Title: WAP four-disulfide core domain protein 2 (Wfdc2), Mus musculus

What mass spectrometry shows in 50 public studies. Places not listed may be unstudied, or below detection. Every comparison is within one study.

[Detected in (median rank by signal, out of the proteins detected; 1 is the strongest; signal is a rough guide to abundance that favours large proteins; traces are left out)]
  bronchoalveolar lavage fluid  no. 44 of 1100 (3 studies, 31 to 610)
  urine  no. 75 of 500 (6 studies, 30 to 890)
  pancreatic cancer organoids  no. 380 of 5100 (1 study)
  saliva  no. 290 of 2700 (1 study)
  amniotic fluid  no. 160 of 530 (1 study)
  cerebrospinal fluid  no. 340 of 1500 (6 studies, 210 to 470)
  pancreatic cancer cells  no. 890 of 7100 (1 study)
  small cell lung cancer cells  no. 960 of 5700 (1 study)
  alveolar type 2 cells  no. 910 of 3700 (1 study)
  AML12 cells  no. 1100 of 3700 (1 study)
  KP-1 cells  no. 1100 of 3600 (1 study)
  kidney medullary cells  no. 1400 of 4200 (1 study)
  KPK cells  no. 1300 of 3700 (1 study)
  RIL-175 cells  no. 960 of 1900 (1 study)
  EpH4 cells  no. 1100 of 1800 (1 study)
  mIMCD3 cells  no. 2300 of 5400 (1 study)
  lung  no. 2400 of 5800 (11 studies, middle half 1800 to 2600)
  lung adenocarcinoma cells  no. 2500 of 5500 (1 study)
  E0771 cells  no. 3300 of 6000 (1 study)
  colon epithelial cells  no. 3300 of 4700 (3 studies, 2200 to 4500)

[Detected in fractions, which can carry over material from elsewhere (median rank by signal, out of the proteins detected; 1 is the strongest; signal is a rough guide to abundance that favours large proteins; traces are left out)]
  8661 pancreatic cancer cells, culture medium  no. 8 of 2600 (1 study)

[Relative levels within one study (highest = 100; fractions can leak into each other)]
  lung 100
  fractions of 4T1 cells: motile vesicles 100, 2800 g pellet 16, blebbisomes 10, large extracellular vesicles 8, down to small extracellular vesicles 2

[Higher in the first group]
  day 15 vs day 13 [amniotic fluid of mouse fetuses]: 1.6× (n=3)
  day 17 vs day 11 [amniotic fluid of mouse fetuses]: 5.4× (n=3)
  liver-specific Uox knockout vs control [kidney of mice with hepatocyte-specific Uox deletion and control mice]: 2.5× (n=6)

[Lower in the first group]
  carbon black (162 µg, day 1) vs vehicle control [bronchoalveolar lavage fluid of mice after intratracheal instillation]: 2.2× (n=3)
  LPS (48 h) vs unchallenged, wild type mice [bronchoalveolar lavage fluid of mice]: 8.2×
  LPS (48 h) vs unchallenged, mannose receptor knockout mice [bronchoalveolar lavage fluid of mice]: 7.4×
  Beng50 vs untreated, wild-type cells [cultured mouse cells with wild-type ZNG1]: 1.7× (n=4)
  XO vs XX wild type [female 1.8 XX mouse embryonic stem cells]: 1.7× (n=6)
  2 weeks of hormone pellet vs before treatment [urine of mice]: 2× (n=8)

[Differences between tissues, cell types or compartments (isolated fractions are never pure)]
  MoVes vs small EVs [extracellular vesicles from mouse 4T1 breast cancer cells]: 66× higher (n=3)
  MoVes vs large EVs [extracellular vesicles from mouse 4T1 breast cancer cells]: 11× higher (n=3)
  lung vs kidney [Mus musculus]: quantified only in lung (n=3)

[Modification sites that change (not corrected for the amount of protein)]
  T91 O-GalNAc glycosylation (Q9DAU7): Galnt3 knockout vs wild type [submandibular gland of six-month-old male mice]: 1.4× lower (n=2)
  T94 O-GalNAc glycosylation (Q9DAU7): Galnt3 knockout vs wild type [submandibular gland of six-month-old male mice]: 1.8× lower (n=2)
  T95 O-GalNAc glycosylation (Q9DAU7): Galnt3 knockout vs wild type [submandibular gland of six-month-old male mice]: 1.5× lower (n=2)